# Cullin-4 (cul-4), Caenorhabditis elegans [Q17392]

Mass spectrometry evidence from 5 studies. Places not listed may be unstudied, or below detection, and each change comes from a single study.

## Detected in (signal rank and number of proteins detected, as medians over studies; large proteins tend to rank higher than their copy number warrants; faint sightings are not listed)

young adult — no. 1200 of 5400 (1 study)
whole body — no. 3300 of 5100 (3 studies, 1400 to 3600)
L4 larva — no. 3700 of 6000 (1 study)

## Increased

soluble fraction of lysate from non-synchronized hsp-17 deletion Caenorhabditis elegans heated at 37 °C | added Sip1 vs no added chaperone | 1.7× (n=4)